## PF3D7_1448200, Condensin-2 complex subunit G2, putative in Plasmodium falciparum [Q8IKZ3]

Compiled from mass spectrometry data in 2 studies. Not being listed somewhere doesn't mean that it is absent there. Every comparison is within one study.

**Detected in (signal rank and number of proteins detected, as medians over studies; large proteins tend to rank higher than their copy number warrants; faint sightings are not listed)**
* stage V gametocytes | #1000 of 2300 (1 study)
* cultured cells | #2700 of 4200 (1 study)

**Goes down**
* GID1 knockout vs wild type [Plasmodium falciparum parasites in cultured human red blood cells, whole cell lysate]: 1.9x (n=5)
* GID2 knockout vs wild type [Plasmodium falciparum parasites in cultured human red blood cells, whole cell lysate]: quantified only in wild type (n=5)
* DPL deletion vs wild type, day 6 [Plasmodium falciparum IGP2 gametocytes in cultured human red blood cells]: 6.1x (n=4)
* DPL deletion vs wild type, day 9 [Plasmodium falciparum IGP2 gametocytes in cultured human red blood cells]: 9.1x (n=4)
* DPL deletion vs wild type, day 12 [Plasmodium falciparum IGP2 gametocytes in cultured human red blood cells]: 13x (n=4)